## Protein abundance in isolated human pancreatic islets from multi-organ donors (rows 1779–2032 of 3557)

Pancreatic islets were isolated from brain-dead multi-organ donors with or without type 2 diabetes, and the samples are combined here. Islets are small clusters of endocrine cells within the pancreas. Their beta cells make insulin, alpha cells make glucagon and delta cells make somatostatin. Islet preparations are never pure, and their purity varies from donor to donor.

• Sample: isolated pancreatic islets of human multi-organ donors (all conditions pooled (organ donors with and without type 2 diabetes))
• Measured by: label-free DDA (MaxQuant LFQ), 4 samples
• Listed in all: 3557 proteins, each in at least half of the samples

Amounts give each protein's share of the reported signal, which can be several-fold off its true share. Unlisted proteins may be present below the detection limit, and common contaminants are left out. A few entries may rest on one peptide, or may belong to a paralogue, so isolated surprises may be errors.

gene	protein	abundance (ppm)	detected in
SAMM50	Sorting and assembly machinery component 50 homolog	43	4/4
TMEM163	Transmembrane protein 163	43	4/4
CPNE1	Copine-1	43	4/4
PRPF40A	Pre-mRNA-processing factor 40 homolog A	43	3/4
COA4	Cytochrome c oxidase assembly factor 4 homolog, mitochondrial	43	3/4
ATP6V1D	V-type proton ATPase subunit D	43	4/4
SH3GL2	Endophilin-A1	43	4/4
MAN2B1	Lysosomal alpha-mannosidase	43	4/4
DNASE2	Deoxyribonuclease-2-alpha	43	3/4
ITGAV	Integrin alpha-V	43	4/4
NEXN	Nexilin	43	3/4
CHDH	Choline dehydrogenase, mitochondrial	43	3/4
SF3A3	Splicing factor 3A subunit 3	43	4/4
SCAF8	SR-related and CTD-associated factor 8	43	3/4
SNX12	Sorting nexin-12	43	4/4
MCTS1	Malignant T-cell-amplified sequence 1	43	4/4
TPD52L1	Tumor protein D53	43	3/4
ZSCAN18	Zinc finger and SCAN domain-containing protein 18	43	3/4
KLK1	Kallikrein-1	43	3/4
CDKN1B	Cyclin-dependent kinase inhibitor 1B	43	4/4
GPS1	COP9 signalosome complex subunit 1	43	4/4
USP9X/USP9Y	Ubiquitin carboxyl-terminal hydrolase 9X	42	4/4
ATP6V1G1	V-type proton ATPase subunit G 1	42	4/4
STX1A	Syntaxin-1A	42	4/4
NDUFA2	NADH dehydrogenase [ubiquinone] 1 alpha subcomplex subunit 2	42	4/4
NCEH1	Neutral cholesterol ester hydrolase 1	42	4/4
GNAQ	Guanine nucleotide-binding protein G(q) subunit alpha	42	4/4
NUDT9	ADP-ribose pyrophosphatase, mitochondrial	42	4/4
COPS6	COP9 signalosome complex subunit 6	42	4/4
SDSL	Serine dehydratase-like	42	3/4
PARVA	Alpha-parvin	42	4/4
RAP1GAP2	Rap1 GTPase-activating protein 2	42	4/4
RPH3AL	Rab effector Noc2	42	4/4
ARPC1B	Actin-related protein 2/3 complex subunit 1B	42	4/4
FAHD2A/FAHD2B	Oxaloacetate tautomerase FAHD2A, mitochondrial	42	4/4
PITHD1	PITH domain-containing protein 1	42	4/4
PML	Protein PML	42	4/4
PFAS	Phosphoribosylformylglycinamidine synthase	42	4/4
ANK3	Ankyrin-3	42	3/4
RTTN	Rotatin	42	3/4
KIF13B	Kinesin-like protein KIF13B	42	4/4
M6PR	Cation-dependent mannose-6-phosphate receptor	42	4/4
TUBB3	Tubulin beta-3 chain	41	4/4
TPMT	Thiopurine S-methyltransferase	41	4/4
GLRX5	Glutaredoxin-related protein 5, mitochondrial	41	3/4
PKP3	Plakophilin-3	41	4/4
TIMM9	Mitochondrial import inner membrane translocase subunit Tim9	41	4/4
LAMC1	Laminin subunit gamma-1	41	3/4
OPTN	Optineurin	41	3/4
RAB27A	Ras-related protein Rab-27A	41	4/4
LAMTOR1	Ragulator complex protein LAMTOR1	41	3/4
NDUFB10	NADH dehydrogenase [ubiquinone] 1 beta subcomplex subunit 10	41	4/4
GNMT	Glycine N-methyltransferase	41	3/4
TSPAN13	Tetraspanin-13	41	4/4
TACC1	Transforming acidic coiled-coil-containing protein 1	41	4/4
ARFGEF2	Brefeldin A-inhibited guanine nucleotide-exchange protein 2	41	4/4
NFIC	Nuclear factor 1 C-type	41	4/4
ASNS	Asparagine synthetase [glutamine-hydrolyzing]	41	4/4
H1-5	Histone H1.5	41	3/4
GRSF1	G-rich sequence factor 1	41	3/4
PDE12	2',5'-phosphodiesterase 12	41	3/4
NPEPL1	Probable aminopeptidase NPEPL1	41	4/4
HGS	Hepatocyte growth factor-regulated tyrosine kinase substrate	40	4/4
S100B	Protein S100-B	40	4/4
UROD	Uroporphyrinogen decarboxylase	40	3/4
VBP1	Prefoldin subunit 3	40	4/4
HEXA	Beta-hexosaminidase subunit alpha	40	4/4
PPBP	Platelet basic protein	40	2/4
RBM47	RNA-binding protein 47	40	4/4
THY1	Thy-1 membrane glycoprotein	40	4/4
GPD2	Glycerol-3-phosphate dehydrogenase, mitochondrial	40	4/4
SELENOM	Selenoprotein M	40	3/4
FNDC3A	Fibronectin type-III domain-containing protein 3A	40	4/4
TSC22D4	TSC22 domain family protein 4	40	4/4
PSMD10	26S proteasome non-ATPase regulatory subunit 10	40	4/4
CES1	Liver carboxylesterase 1	40	4/4
PPP6R2	Serine/threonine-protein phosphatase 6 regulatory subunit 2	40	4/4
PPP1R9B	Neurabin-2	40	4/4
U2AF1	Splicing factor U2AF 35 kDa subunit	40	3/4
PPP1CA	Serine/threonine-protein phosphatase PP1-alpha catalytic subunit	40	4/4
WNK1	Serine/threonine-protein kinase WNK1	40	4/4
LETM1	Mitochondrial proton/calcium exchanger protein	39	4/4
SAE1	SUMO-activating enzyme subunit 1	39	4/4
SH3GLB2	Endophilin-B2	39	4/4
SORT1	Sortilin	39	4/4
STBD1	Starch-binding domain-containing protein 1	39	3/4
FUNDC2	FUN14 domain-containing protein 2	39	3/4
LSAMP	Limbic system-associated membrane protein	39	3/4
NCLN	BOS complex subunit NCLN	39	4/4
STRBP	Spermatid perinuclear RNA-binding protein	39	3/4
SLC4A4	Electrogenic sodium bicarbonate cotransporter 1	39	4/4
RAVER1	Ribonucleoprotein PTB-binding 1	39	3/4
ZNF326	DBIRD complex subunit ZNF326	39	3/4
ALDH4A1	Delta-1-pyrroline-5-carboxylate dehydrogenase, mitochondrial	39	3/4
MB	Myoglobin	39	4/4
DAD1	Dolichyl-diphosphooligosaccharide--protein glycosyltransferase subunit DAD1	39	4/4
DEFB1	Beta-defensin 1	39	3/4
HID1	Protein HID1	39	4/4
MACROD1	ADP-ribose glycohydrolase MACROD1	39	4/4
UBA5	Ubiquitin-like modifier-activating enzyme 5	38	3/4
GCLM	Glutamate--cysteine ligase regulatory subunit	38	4/4
CYRIB	CYFIP-related Rac1 interactor B	38	4/4
FGD4	FYVE, RhoGEF and PH domain-containing protein 4	38	4/4
SERPIND1	Heparin cofactor 2	38	4/4
SYNGR2	Synaptogyrin-2	38	4/4
MYG1	MYG1 exonuclease	38	4/4
CDS2	Phosphatidate cytidylyltransferase 2	38	2/4
FDXR	NADPH:adrenodoxin oxidoreductase, mitochondrial	38	3/4
TM9SF4	Transmembrane 9 superfamily member 4	38	4/4
BCAM	Basal cell adhesion molecule	38	3/4
TRIAP1	TP53-regulated inhibitor of apoptosis 1	38	3/4
TBC1D24	TBC1 domain family member 24	38	2/4
HM13	Signal peptide peptidase	38	3/4
PXN	Paxillin	38	4/4
TOR1AIP2	Torsin-1A-interacting protein 2	38	3/4
IMPA2	Inositol monophosphatase 2	38	3/4
AOX1	Aldehyde oxidase	38	4/4
RBBP4	Histone-binding protein RBBP4	38	4/4
GCLC	Glutamate--cysteine ligase catalytic subunit	38	4/4
ENOPH1	Enolase-phosphatase E1	38	4/4
SRRM1	Serine/arginine repetitive matrix protein 1	38	3/4
PPME1	Protein phosphatase methylesterase 1	37	4/4
NISCH	Nischarin	37	4/4
SPCS3	Signal peptidase complex subunit 3	37	4/4
GALNT2	Polypeptide N-acetylgalactosaminyltransferase 2	37	3/4
TWF2	Twinfilin-2	37	4/4
PFDN6	Prefoldin subunit 6	37	4/4
ECI2	Enoyl-CoA delta isomerase 2	37	3/4
GLRX3	Glutaredoxin-3	37	4/4
COASY	Bifunctional coenzyme A synthase	37	4/4
MCCC2	Methylcrotonoyl-CoA carboxylase beta chain, mitochondrial	37	4/4
PRPF6	Pre-mRNA-processing factor 6	37	3/4
PPIF	Peptidyl-prolyl cis-trans isomerase F, mitochondrial	37	4/4
RBBP9	Serine hydrolase RBBP9	37	4/4
NDUFA5	NADH dehydrogenase [ubiquinone] 1 alpha subcomplex subunit 5	37	4/4
PRRC1	Protein PRRC1	37	3/4
SEPHS1	Selenide, water dikinase 1	37	4/4
NME1	Nucleoside diphosphate kinase A	37	2/4
COPS8	COP9 signalosome complex subunit 8	37	4/4
SF3B5	Splicing factor 3B subunit 5	37	4/4
VTA1	Vacuolar protein sorting-associated protein VTA1 homolog	37	4/4
TRNT1	CCA tRNA nucleotidyltransferase 1, mitochondrial	37	4/4
CTSL	Procathepsin L	37	3/4
TSSC4	U5 small nuclear ribonucleoprotein TSSC4	36	3/4
FAH	Fumarylacetoacetase	36	4/4
DPP3	Dipeptidyl peptidase 3	36	4/4
LRP1	Prolow-density lipoprotein receptor-related protein 1	36	4/4
ACTA2/ACTG2	Actin, aortic smooth muscle	36	3/4
WDR33	pre-mRNA 3' end processing protein WDR33	36	3/4
DUT	Deoxyuridine 5'-triphosphate nucleotidohydrolase, mitochondrial	36	4/4
DDX42	ATP-dependent RNA helicase DDX42	36	4/4
POLR2M	DNA-directed RNA polymerase II subunit GRINL1A, isoforms 4/5	36	3/4
CD151	CD151 antigen	36	4/4
TIMM13	Mitochondrial import inner membrane translocase subunit Tim13	36	4/4
NUFIP2	FMR1-interacting protein NUFIP2	36	3/4
LSM4	U6 snRNA-associated Sm-like protein LSm4	36	3/4
ADPRS	ADP-ribosylhydrolase ARH3	36	4/4
NPY	Pro-neuropeptide Y	36	3/4
UBA3	NEDD8-activating enzyme E1 catalytic subunit	36	4/4
WAC	WW domain-containing adapter protein with coiled-coil	36	2/4
HEXIM1	Protein HEXIM1	36	3/4
RNF126	E3 ubiquitin-protein ligase RNF126	36	3/4
TWF1	Twinfilin-1	36	4/4
NDRG2	Protein NDRG2	36	3/4
NDUFS5	NADH dehydrogenase [ubiquinone] iron-sulfur protein 5	36	4/4
ZC3H15	Zinc finger CCCH domain-containing protein 15	36	4/4
IGHV4-38-2/IGHV4-30-4/IGHV4-61/…	Immunoglobulin heavy variable 4-38-2	36	3/4
PSMD14	26S proteasome non-ATPase regulatory subunit 14	36	4/4
PPP2R2A/PPP2R2D	Serine/threonine-protein phosphatase 2A 55 kDa regulatory subunit B alpha isoform	36	4/4
MAP1LC3B/MAP1LC3B2	Microtubule-associated protein 1 light chain 3 beta	35	3/4
AHCTF1	Protein ELYS	35	3/4
MUC1		35	2/4
TSPAN7	Tetraspanin-7	35	3/4
ITPA	Inosine triphosphate pyrophosphatase	35	4/4
SAP18	Histone deacetylase complex subunit SAP18	35	4/4
PALLD	Palladin	35	3/4
AMBP	Protein AMBP	35	3/4
CSNK2B	Casein kinase II subunit beta	35	3/4
TOMM34	Mitochondrial import receptor subunit TOM34	35	4/4
RPRD1B	Regulation of nuclear pre-mRNA domain-containing protein 1B	35	3/4
PDIA5	Protein disulfide-isomerase A5	35	4/4
FTO	Alpha-ketoglutarate-dependent dioxygenase FTO	35	4/4
NT5C3A	Cytosolic 5'-nucleotidase 3A	35	4/4
GSTK1	Glutathione S-transferase kappa 1	35	3/4
JUNB	Transcription factor JunB	35	3/4
PITPNB	Phosphatidylinositol transfer protein beta isoform	35	3/4
PALS2	Protein PALS2	35	4/4
PGM5	Phosphoglucomutase-like protein 5	35	4/4
TBC1D30	TBC1 domain family member 30	35	3/4
SRXN1	Sulfiredoxin-1	35	4/4
CCDC9	Coiled-coil domain-containing protein 9	35	3/4
SH3GLB1	Endophilin-B1	35	4/4
TMEM87A	Transmembrane protein 87A	35	3/4
RBM17	Splicing factor 45	35	4/4
PRPF4	U4/U6 small nuclear ribonucleoprotein Prp4	35	3/4
NIF3L1	NIF3-like protein 1	35	3/4
GRB2	Growth factor receptor-bound protein 2	35	4/4
ARHGDIB	Rho GDP-dissociation inhibitor 2	34	4/4
TTLL12	Tubulin--tyrosine ligase-like protein 12	34	4/4
DNAJC12	DnaJ homolog subfamily C member 12	34	3/4
BCKDHB	2-oxoisovalerate dehydrogenase subunit beta, mitochondrial	34	3/4
CDC37	Hsp90 co-chaperone Cdc37	34	3/4
METTL3	N(6)-adenosine-methyltransferase catalytic subunit METTL3	34	4/4
APOL1	Apolipoprotein L1	34	2/4
EEF1E1	Eukaryotic translation elongation factor 1 epsilon-1	34	4/4
WASH3P/WASH2P/WASH6P/…	Putative WAS protein family homolog 3	34	4/4
AP1M1	AP-1 complex subunit mu-1	34	4/4
SEC61G	Protein transport protein Sec61 subunit gamma	34	3/4
ATXN10	Ataxin-10	34	4/4
MESD	LRP chaperone MESD	34	2/4
HTATSF1	17S U2 SnRNP complex component HTATSF1	34	3/4
BAD	Bcl2-associated agonist of cell death	34	3/4
SRP14	Signal recognition particle 14 kDa protein	34	2/4
BORCS6	BLOC-1-related complex subunit 6	34	3/4
RAD50	DNA repair protein RAD50	34	3/4
THBS1	Thrombospondin-1	34	4/4
CD9	CD9 antigen	34	3/4
TFAM	Transcription factor A, mitochondrial	34	4/4
KIF21A	Kinesin-like protein KIF21A	34	3/4
HDAC1	Histone deacetylase 1	33	4/4
SORBS1	Sorbin and SH3 domain-containing protein 1	33	4/4
SNRNP40	U5 small nuclear ribonucleoprotein 40 kDa protein	33	4/4
MAP7D1	MAP7 domain-containing protein 1	33	4/4
PFDN4	Prefoldin subunit 4	33	2/4
ALDH5A1	Succinate-semialdehyde dehydrogenase, mitochondrial	33	3/4
ALDH3A2	Aldehyde dehydrogenase family 3 member A2	33	4/4
SLAIN2	SLAIN motif-containing protein 2	33	4/4
VAMP8	Vesicle-associated membrane protein 8	33	2/4
BAG1	BAG family molecular chaperone regulator 1	33	3/4
DHX29	ATP-dependent RNA helicase DHX29	33	3/4
HMOX1	Heme oxygenase 1	33	4/4
PRKAA1	5'-AMP-activated protein kinase catalytic subunit alpha-1	33	3/4
DTD1	D-aminoacyl-tRNA deacylase 1	33	3/4
MAT1A	S-adenosylmethionine synthase isoform type-1	33	3/4
ZNF428	Zinc finger protein 428	33	3/4
PREB	Guanine nucleotide-exchange factor SEC12	33	4/4
VAMP3	Vesicle-associated membrane protein 3	33	4/4
RAP1GAP	Rap1 GTPase-activating protein 1	33	3/4
CCS	Copper chaperone for superoxide dismutase	33	3/4
NELFA	Negative elongation factor A	33	4/4
PPIL3	Peptidyl-prolyl cis-trans isomerase-like 3	33	4/4
RAB3GAP2	Rab3 GTPase-activating protein non-catalytic subunit	33	4/4
SNAP25	Synaptosomal-associated protein 25	33	3/4
ADIRF	Adipogenesis regulatory factor	33	2/4
TGOLN2	Trans-Golgi network integral membrane protein 2	32	4/4
GIGYF2	GRB10-interacting GYF protein 2	32	3/4
IK	Protein Red	32	3/4
PRCP	Lysosomal Pro-X carboxypeptidase	32	4/4
BAIAP2	BAR/IMD domain-containing adapter protein 2	32	3/4
SRSF5	Serine/arginine-rich splicing factor 5	32	3/4
EIF4EBP2	Eukaryotic translation initiation factor 4E-binding protein 2	32	3/4
CAVIN2	Caveolae-associated protein 2	32	4/4
LSM6	U6 snRNA-associated Sm-like protein LSm6	32	4/4
TMX4	Thioredoxin-related transmembrane protein 4	32	4/4